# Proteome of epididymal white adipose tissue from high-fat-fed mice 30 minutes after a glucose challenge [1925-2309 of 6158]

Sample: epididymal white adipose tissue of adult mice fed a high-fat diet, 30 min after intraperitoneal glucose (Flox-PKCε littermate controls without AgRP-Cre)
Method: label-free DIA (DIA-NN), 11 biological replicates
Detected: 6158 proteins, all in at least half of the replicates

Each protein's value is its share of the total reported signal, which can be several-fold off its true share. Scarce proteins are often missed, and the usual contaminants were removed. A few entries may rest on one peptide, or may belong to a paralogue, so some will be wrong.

| gene | accession | share (ppm) | found in |
| --- | --- | --- | --- |
| Med12 | A2AGH6 | 61 | 11/11 |
| Cbr3 | Q8K354 | 60 | 11/11 |
| Ruvbl2 | Q9WTM5 | 60 | 11/11 |
| Rab6a | P35279 | 60 | 11/11 |
| Tmem143 | Q8VD26 | 60 | 11/11 |
| Eps15l1 | Q60902 | 60 | 11/11 |
| Ctps1 | P70698 | 60 | 11/11 |
| Cirbp | P60824 | 60 | 11/11 |
| Tcf25 | Q8R3L2 | 60 | 11/11 |
| Srsf9 | Q9D0B0 | 60 | 11/11 |
| Ankfy1 | Q810B6 | 60 | 11/11 |
| Cds2 | Q99L43 | 60 | 11/11 |
| Selenop | P70274 | 60 | 11/11 |
| Gnpda1 | O88958 | 60 | 11/11 |
| Pdhx | Q8BKZ9 | 60 | 11/11 |
| Gpc4 | P51655 | 60 | 11/11 |
| Alcam | Q61490 | 60 | 11/11 |
| Ptrh1 | Q8BW00 | 60 | 9/11 |
| Ruvbl1 | P60122 | 60 | 11/11 |
| Qsox1 | Q8BND5 | 60 | 11/11 |
| Mfn2 | Q80U63 | 60 | 11/11 |
| Pex5 | O09012 | 60 | 11/11 |
| Dnajc3 | Q91YW3 | 60 | 11/11 |
| Ttc38 | A3KMP2 | 60 | 11/11 |
| Mrps16 | Q9CPX7 | 60 | 11/11 |
| Paics | Q9DCL9 | 60 | 11/11 |
| Rbm17 | Q8JZX4 | 60 | 11/11 |
| Pdcd10 | Q8VE70 | 60 | 11/11 |
| Gsdme | Q9Z2D3 | 60 | 11/11 |
| Inf2 | Q0GNC1 | 59 | 11/11 |
| Trim56 | Q80VI1 | 59 | 11/11 |
| Myo1f | P70248 | 59 | 11/11 |
| Pck2 | Q8BH04 | 59 | 11/11 |
| Smpd2 | O70572 | 59 | 11/11 |
| Huwe1 | Q7TMY8 | 59 | 11/11 |
| Poglut3 | G5E897 | 59 | 11/11 |
| Coq9 | Q8K1Z0 | 59 | 11/11 |
| Sugt1 | Q9CX34 | 59 | 11/11 |
| Ctps2 | P70303 | 59 | 11/11 |
| Rcc1 | Q8VE37 | 59 | 11/11 |
| Pef1 | Q8BFY6 | 59 | 11/11 |
| Sra1 | Q80VJ2 | 59 | 11/11 |
| Gk | Q64516 | 59 | 11/11 |
| Mxra8 | Q9DBV4 | 59 | 11/11 |
| Tbcd | Q8BYA0 | 59 | 11/11 |
| Uchl1 | Q9R0P9 | 59 | 11/11 |
| Cpne3 | Q8BT60 | 59 | 11/11 |
| Ufd1 | P70362 | 59 | 11/11 |
| Nfu1 | Q9QZ23 | 59 | 11/11 |
| Cdv3 | Q4VAA2 | 59 | 11/11 |
| Tmem33 | Q9CR67 | 59 | 11/11 |
| Mrps27 | Q8BK72 | 58 | 11/11 |
| Zw10 | O54692 | 58 | 11/11 |
| Rab11fip5 | Q8R361 | 58 | 11/11 |
| Ewsr1 | Q61545 | 58 | 11/11 |
| Itga5 | P11688 | 58 | 11/11 |
| Gfpt1 | P47856 | 58 | 11/11 |
| Uaca | Q8CGB3 | 58 | 11/11 |
| Psmd10 | Q9Z2X2 | 58 | 11/11 |
| Ncln | Q8VCM8 | 58 | 11/11 |
| Cops6 | O88545 | 58 | 11/11 |
| Gpat3 | Q8C0N2 | 58 | 11/11 |
| Ggt5 | Q9Z2A9 | 58 | 11/11 |
| Brk1 | Q91VR8 | 58 | 11/11 |
| Cyfip1 | Q7TMB8 | 58 | 11/11 |
| Acad8 | Q9D7B6 | 58 | 11/11 |
| Itih3 | Q61704 | 58 | 11/11 |
| P3h1 | Q3V1T4 | 58 | 11/11 |
| Npl | Q9DCJ9 | 57 | 11/11 |
| Csnk2b | P67871 | 57 | 11/11 |
| Sfxn2 | Q925N2 | 57 | 11/11 |
| Strn | O55106 | 57 | 11/11 |
| Hacl1 | Q9QXE0 | 57 | 11/11 |
| Arhgap45 | Q3TBD2 | 57 | 11/11 |
| Man2c1 | Q91W89 | 57 | 11/11 |
| Rangap1 | P46061 | 57 | 11/11 |
| Casp3 | P70677 | 57 | 11/11 |
| Plrg1 | Q922V4 | 57 | 11/11 |
| Rps15 | P62843 | 57 | 11/11 |
| Atp7a | Q64430 | 57 | 9/11 |
| Mrps34 | Q9JIK9 | 57 | 11/11 |
| Sypl | Sypl | 57 | 11/11 |
| Cryab | P23927 | 57 | 11/11 |
| Pdxdc1 | Q99K01 | 57 | 11/11 |
| Vti1b | O88384 | 57 | 11/11 |
| Nkiras2 | Q9CR56 | 56 | 11/11 |
| Ppp6r3 | Q922D4 | 56 | 11/11 |
| Cbfb | Q08024 | 56 | 11/11 |
| Mrpl37 | Q921S7 | 56 | 11/11 |
| Smarca2 | Q6DIC0 | 56 | 8/11 |
| Vasp | P70460 | 56 | 11/11 |
| Emp3 | O35912 | 56 | 7/11 |
| Rbbp4 | Q60972 | 56 | 11/11 |
| Rab5b | P61021 | 56 | 11/11 |
| Picalm | Q7M6Y3 | 56 | 11/11 |
| Vps26b | Q8C0E2 | 56 | 11/11 |
| Fkbp9 | Q9Z247 | 56 | 11/11 |
| Atg7 | Q9D906 | 56 | 11/11 |
| Ube2h | P62257 | 56 | 11/11 |
| Trappc1 | Q5NCF2 | 56 | 11/11 |
| Nceh1 | Q8BLF1 | 56 | 11/11 |
| Tnxb | Tnxb | 56 | 11/11 |
| Dmtn | Q9WV69 | 56 | 11/11 |
| Sephs1 | Q8BH69 | 56 | 11/11 |
| Naa50 | Q6PGB6 | 56 | 11/11 |
| Loxl2 | P58022 | 56 | 11/11 |
| Znrf2 | Q71FD5 | 56 | 11/11 |
| Iqcf3 | Q9D498 | 56 | 11/11 |
| Stoml2 | Q99JB2 | 56 | 11/11 |
| Stx4 | P70452 | 56 | 11/11 |
| Gpaa1 | Q9WTK3 | 56 | 11/11 |
| Birc6 | O88738 | 56 | 11/11 |
| Flnc | Q8VHX6 | 56 | 11/11 |
| Srsf5 | O35326 | 55 | 11/11 |
| Lmcd1 | Q8VEE1 | 55 | 11/11 |
| Pon1 | P52430 | 55 | 11/11 |
| Adprh | P54923 | 55 | 11/11 |
| Ubxn2b | Q0KL01 | 55 | 10/11 |
| Tm9sf4 | Q8BH24 | 55 | 11/11 |
| Ptp4a1 | Q63739 | 55 | 11/11 |
| Tnfaip8l2 | Q9D8Y7 | 55 | 11/11 |
| Diaph1 | O08808 | 55 | 11/11 |
| Optn | Q8K3K8 | 55 | 11/11 |
| Pdpk1 | Q9Z2A0 | 55 | 11/11 |
| Ncoa5 | Q91W39 | 55 | 11/11 |
| Eloa | Q8CB77 | 55 | 11/11 |
| Slc9a3r1 | Slc9a3r1 | 55 | 11/11 |
| Ppp1r1a | Q9ERT9 | 55 | 11/11 |
| Pip4k2c | Q91XU3 | 55 | 11/11 |
| Mcu | Q3UMR5 | 55 | 11/11 |
| Cyria | Q8BHZ0 | 55 | 11/11 |
| Cops7a | Q9CZ04 | 55 | 11/11 |
| Mturn | Q8CGA4 | 55 | 10/11 |
| Dock2 | Q8C3J5 | 55 | 11/11 |
| Sccpdh | Q8R127 | 55 | 11/11 |
| Tppp | Q7TQD2 | 54 | 11/11 |
| Nhlrc2 | Q8BZW8 | 54 | 11/11 |
| Nudt13 | Q8JZU0 | 54 | 11/11 |
| Acss3 | Q14DH7 | 54 | 11/11 |
| Spg21 | Q9CQC8 | 54 | 11/11 |
| Nmt1 | O70310 | 54 | 11/11 |
| Serpina10 | Q8R121 | 54 | 11/11 |
| Sec24c | Sec24c | 54 | 11/11 |
| Pex14 | Q9R0A0 | 54 | 11/11 |
| Rnf14 | Q9JI90 | 54 | 11/11 |
| Numa1 | E9Q7G0 | 54 | 11/11 |
| Magt1 | Q9CQY5 | 54 | 11/11 |
| Ugdh | O70475 | 54 | 11/11 |
| Caprin1 | Q60865 | 54 | 11/11 |
| Acaa1b | Q8VCH0 | 54 | 11/11 |
| Specc1 | Q5SXY1 | 54 | 11/11 |
| Gsta4 | P24472 | 54 | 11/11 |
| Ppp1r12c | Q3UMT1 | 54 | 11/11 |
| Hdhd3 | Q9CYW4 | 54 | 11/11 |
| Itm2c | Q91VK4 | 54 | 9/11 |
| Cherp | Q8CGZ0 | 54 | 11/11 |
| Stab1 | Q8R4Y4 | 54 | 11/11 |
| Pcbd2 | Q9CZL5 | 54 | 11/11 |
| Plpp3 | Q99JY8 | 54 | 11/11 |
| Nol3 | Q9D1X0 | 54 | 11/11 |
| Acp6 | Q8BP40 | 54 | 11/11 |
| H2-Aa | H2-Aa | 54 | 11/11 |
| Fnbp1 | Q80TY0 | 54 | 11/11 |
| Hsph1 | Q61699 | 53 | 11/11 |
| Galm | Q8K157 | 53 | 11/11 |
| Pvalb | P32848 | 53 | 11/11 |
| Ass1 | P16460 | 53 | 10/11 |
| Denr | Q9CQJ6 | 53 | 11/11 |
| Itgax | Q9QXH4 | 53 | 9/11 |
| Ptpn12 | P35831 | 53 | 11/11 |
| Idi1 | P58044 | 53 | 11/11 |
| Appl1 | Q8K3H0 | 53 | 11/11 |
| Cisd3 | B1AR13 | 53 | 11/11 |
| Clec3b | P43025 | 53 | 11/11 |
| Ubxn1 | Q922Y1 | 53 | 11/11 |
| Ap3s1 | Q9DCR2 | 53 | 11/11 |
| Atp11b | Q6DFW5 | 53 | 11/11 |
| Acsf2 | Q8VCW8 | 53 | 11/11 |
| Gopc | Q8BH60 | 53 | 11/11 |
| Agpat3 | Q9D517 | 53 | 11/11 |
| Eif5b | Q05D44 | 53 | 11/11 |
| Crtap | Q9CYD3 | 53 | 11/11 |
| Dock8 | Q8C147 | 53 | 11/11 |
| Ccdc47 | Q9D024 | 53 | 11/11 |
| Rpia | P47968 | 53 | 11/11 |
| Stap1 | Q9JM90 | 53 | 11/11 |
| Gga1 | Q8R0H9 | 53 | 11/11 |
| Kdsr | Q6GV12 | 53 | 11/11 |
| Cpt1a | P97742 | 53 | 11/11 |
| Etfrf1 | Q91V16 | 53 | 11/11 |
| Eif4g2 | Q62448 | 53 | 11/11 |
| Tubgcp2 | Q921G8 | 52 | 11/11 |
| Pigt | Q8BXQ2 | 52 | 11/11 |
| Prrc2c | Q3TLH4 | 52 | 11/11 |
| Prpf19 | Q99KP6 | 52 | 11/11 |
| Mettl2 | Q8BMK1 | 52 | 10/11 |
| Cryz | P47199 | 52 | 11/11 |
| Srsf6 | Q3TWW8 | 52 | 11/11 |
| Stmn1 | P54227 | 52 | 11/11 |
| Aqp7 | O54794 | 52 | 11/11 |
| Mtarc1 | Q9CW42 | 52 | 11/11 |
| Ero1a | Q8R180 | 52 | 11/11 |
| Hmgn2 | P09602 | 52 | 11/11 |
| Stk24 | Q99KH8 | 52 | 11/11 |
| Lpxn | Q99N69 | 52 | 11/11 |
| Bloc1s6 | Q9R0C0 | 52 | 11/11 |
| Amy1 | P00687 | 52 | 11/11 |
| Hk1 | P17710 | 52 | 11/11 |
| Arrb1 | Q8BWG8 | 52 | 11/11 |
| Gak | Q99KY4 | 52 | 11/11 |
| Ptrh2 | Q8R2Y8 | 52 | 11/11 |
| Paqr9 | Q6TCG2 | 52 | 11/11 |
| Alox5ap | P30355 | 52 | 11/11 |
| Dlg1 | Q811D0 | 52 | 11/11 |
| Hectd1 | Q69ZR2 | 52 | 11/11 |
| Uap1 | Q91YN5 | 52 | 11/11 |
| Lrrc47 | Q505F5 | 51 | 11/11 |
| Gys1 | Q9Z1E4 | 51 | 11/11 |
| Ada | P03958 | 51 | 11/11 |
| Sec24d | Sec24d | 51 | 11/11 |
| Nras | P08556 | 51 | 11/11 |
| Pdcd5 | P56812 | 51 | 11/11 |
| Akt2 | Q60823 | 51 | 11/11 |
| Clip1 | Q922J3 | 51 | 11/11 |
| Akr1b10 | Akr1b10 | 51 | 11/11 |
| Tpp2 | Q64514 | 51 | 11/11 |
| Cnn3 | Q9DAW9 | 51 | 11/11 |
| Celf2 | Q9Z0H4 | 51 | 11/11 |
| Cmas | Q99KK2 | 51 | 11/11 |
| Eea1 | Q8BL66 | 51 | 11/11 |
| Mocs2 | Mocs2 | 51 | 11/11 |
| Susd2 | Q9DBX3 | 51 | 11/11 |
| Arl8a | Q8VEH3 | 51 | 11/11 |
| Vps4a | Q8VEJ9 | 51 | 11/11 |
| Sarnp | Q9D1J3 | 51 | 11/11 |
| Baiap2 | Q8BKX1 | 51 | 11/11 |
| Bin2 | D3Z6Q9 | 51 | 11/11 |
| Ambp | Q07456 | 51 | 11/11 |
| Cdipt | Q8VDP6 | 51 | 11/11 |
| Washc4 | Q3UMB9 | 51 | 11/11 |
| Trim14 | Q8BVW3 | 51 | 11/11 |
| Ndufs6 | P52503 | 51 | 11/11 |
| Rars2 | Q3U186 | 51 | 11/11 |
| Kif1b | Q60575 | 51 | 11/11 |
| Serpind1 | P49182 | 51 | 11/11 |
| Sipa1 | P46062 | 50 | 11/11 |
| Plod1 | Q9R0E2 | 50 | 11/11 |
| Map2k2 | Q63932 | 50 | 11/11 |
| Apex1 | P28352 | 50 | 11/11 |
| Agl | Agl | 50 | 11/11 |
| Pdlim7 | Q3TJD7 | 50 | 11/11 |
| Btnl9 | Q8BJE2 | 50 | 11/11 |
| Nlrx1 | Q3TL44 | 50 | 11/11 |
| B3glct | Q8BHT6 | 50 | 11/11 |
| Tcerg1 | Q8CGF7 | 50 | 11/11 |
| Cert1 | Q9EQG9 | 50 | 11/11 |
| Lbr | Q3U9G9 | 50 | 11/11 |
| C1s1 | Q8CG14 | 50 | 11/11 |
| Tap1 | P21958 | 50 | 11/11 |
| Mcts1 | Q9DB27 | 50 | 11/11 |
| Cbln1 | Q9R171 | 50 | 8/11 |
| Lcmt1 | Lcmt1 | 50 | 11/11 |
| Trappc6b | Q9D289 | 50 | 11/11 |
| Acsl4 | Q9QUJ7 | 49 | 11/11 |
| Rmdn1 | Q9DCV4 | 49 | 11/11 |
| Xpo1 | Q6P5F9 | 49 | 11/11 |
| Ap1m1 | P35585 | 49 | 11/11 |
| Sec24a | Q3U2P1 | 49 | 11/11 |
| Gosr2 | O35166 | 49 | 11/11 |
| Strn3 | Q9ERG2 | 49 | 11/11 |
| Acad12 | Acad12 | 49 | 11/11 |
| S100a16 | Q9D708 | 49 | 11/11 |
| Pm20d1 | Q8C165 | 49 | 11/11 |
| Acbd6 | Q9D061 | 49 | 11/11 |
| Dtna | Q9D2N4 | 49 | 11/11 |
| Dpp7 | Q9ET22 | 49 | 11/11 |
| Man2a2 | Q8BRK9 | 49 | 11/11 |
| Cst3 | P21460 | 49 | 11/11 |
| Cd209f | Cd209f | 49 | 11/11 |
| Tsg101 | Q61187 | 49 | 11/11 |
| Asns | Q61024 | 49 | 11/11 |
| Ddx18 | Q8K363 | 49 | 11/11 |
| Fermt3 | Q8K1B8 | 49 | 11/11 |
| Dap | Q91XC8 | 49 | 11/11 |
| Timm44 | O35857 | 49 | 11/11 |
| Pspc1 | Q8R326 | 49 | 11/11 |
| Fen1 | P39749 | 49 | 11/11 |
| Alg5 | Q9DB25 | 49 | 11/11 |
| U2af1 | Q9D883 | 49 | 11/11 |
| Eps15 | P42567 | 49 | 8/11 |
| Myo6 | Q64331 | 49 | 11/11 |
| Ndufb3 | Q9CQZ6 | 49 | 11/11 |
| Cd248 | Q91V98 | 49 | 11/11 |
| Nes | Q6P5H2 | 49 | 11/11 |
| Gabarapl1 | Q8R3R8 | 49 | 11/11 |
| Lemd2 | Q6DVA0 | 48 | 11/11 |
| Poldip2 | Q91VA6 | 48 | 11/11 |
| Myo1g | Q5SUA5 | 48 | 11/11 |
| Tbcc | Q8VCN9 | 48 | 11/11 |
| As3mt | Q91WU5 | 48 | 11/11 |
| Evl | P70429 | 48 | 11/11 |
| Ppp1r14b | Q62084 | 48 | 11/11 |
| Polr2m | Q6P6I6 | 48 | 11/11 |
| Mcub | Q810S1 | 48 | 11/11 |
| Hpgds | Q9JHF7 | 48 | 11/11 |
| Cops5 | O35864 | 48 | 11/11 |
| Cenpv | Q9CXS4 | 48 | 11/11 |
| Epb41l1 | Q9Z2H5 | 48 | 11/11 |
| Snw1 | Q9CSN1 | 48 | 11/11 |
| Swi5 | Q8K3D3 | 48 | 11/11 |
| Trim16 | Q99PP9 | 48 | 11/11 |
| Chmp1a | Q921W0 | 48 | 11/11 |
| Sh3kbp1 | Q8R550 | 48 | 11/11 |
| Glmp | Q9JHJ3 | 48 | 11/11 |
| Gpd1l | Q3ULJ0 | 48 | 11/11 |
| Eci2 | Q9WUR2 | 48 | 11/11 |
| Commd2 | Q8BXC6 | 48 | 11/11 |
| Ftl2 | Ftl2 | 48 | 11/11 |
| Slk | O54988 | 48 | 11/11 |
| Suox | Q8R086 | 48 | 11/11 |
| Trnt1 | Q8K1J6 | 48 | 11/11 |
| Golt1b | Q9CR60 | 47 | 11/11 |
| Ssrp1 | Q08943 | 47 | 11/11 |
| Trip11 | Trip11 | 47 | 11/11 |
| Wdr77 | Q99J09 | 47 | 11/11 |
| Stx2 | Q00262 | 47 | 11/11 |
| Acta1 | P68134 | 47 | 11/11 |
| Pabpc4 | Pabpc4 | 47 | 11/11 |
| Casp8 | O89110 | 47 | 11/11 |
| Ikbkg | O88522 | 47 | 11/11 |
| Txn2 | P97493 | 47 | 11/11 |
| Mprip | P97434 | 47 | 11/11 |
| Ddi2 | A2ADY9 | 47 | 11/11 |
| Gcdh | Q60759 | 47 | 11/11 |
| Gcsh | Q91WK5 | 47 | 11/11 |
| Gnpat | P98192 | 47 | 11/11 |
| Atad3 | Atad3 | 47 | 11/11 |
| Os9 | Q8K2C7 | 47 | 11/11 |
| Lancl1 | O89112 | 47 | 11/11 |
| Pin4 | Q9CWW6 | 47 | 11/11 |
| Atp2b1 | G5E829 | 47 | 11/11 |
| Ifi30 | Q9ESY9 | 47 | 11/11 |
| Fcer1g | P20491 | 47 | 11/11 |
| Stat3 | P42227 | 47 | 11/11 |
| Bles03 | Q8VD62 | 47 | 11/11 |
| Tlcd1 | Q99JT6 | 47 | 11/11 |
| Timm50 | Q9D880 | 47 | 11/11 |
| Xpo4 | Q9ESJ0 | 47 | 11/11 |
| Alg1 | Q921Q3 | 47 | 11/11 |
| Pfkm | P47857 | 47 | 11/11 |
| Ahsp | Q9CY02 | 47 | 11/11 |
| Pcnp | Q6P8I4 | 47 | 11/11 |
| Snrpa1 | P57784 | 47 | 11/11 |
| Qpctl | Q8BH73 | 47 | 11/11 |
| Pdk2 | Q9JK42 | 47 | 11/11 |
| Plcg1 | Q62077 | 47 | 11/11 |
| Nop58 | Q6DFW4 | 47 | 11/11 |
| Plek | Q9JHK5 | 47 | 11/11 |
| Tmlhe | Q91ZE0 | 47 | 11/11 |
| Rnase4 | Q9JJH1 | 46 | 11/11 |
| Glb1l2 | Q3UPY5 | 46 | 11/11 |
| Csnk1a1 | Q8BK63 | 46 | 11/11 |
| Plaa | P27612 | 46 | 11/11 |
| Sap18 | O55128 | 46 | 11/11 |
| F13b | Q07968 | 46 | 11/11 |
| Gmpr2 | Q99L27 | 46 | 11/11 |
| Gys2 | Q8VCB3 | 46 | 11/11 |
| Hook3 | Q8BUK6 | 46 | 11/11 |
| Ndufaf7 | Q9CWG8 | 46 | 11/11 |
| Arhgap17 | Q3UIA2 | 46 | 11/11 |
| Speg | Q62407 | 46 | 11/11 |
| Ubap2l | Q80X50 | 46 | 11/11 |
| Gbp7 | Q91Z40 | 46 | 11/11 |
| Smc3 | Q9CW03 | 46 | 11/11 |
| Snta1 | Q61234 | 46 | 11/11 |
| Jpt2 | Q6PGH2 | 46 | 11/11 |
| Tsc22d1 | P62500 | 46 | 11/11 |
| Bloc1s5 | Q8R015 | 46 | 11/11 |
| Seh1l | Q8R2U0 | 46 | 11/11 |
| Srrm2 | Q8BTI8 | 46 | 11/11 |
| Cnbp | P53996 | 46 | 11/11 |
| Bola1 | Q9D8S9 | 46 | 11/11 |
| Uba5 | Q8VE47 | 46 | 11/11 |
| Ido2 | Q8R0V5 | 46 | 11/11 |
| Napepld | Q8BH82 | 45 | 11/11 |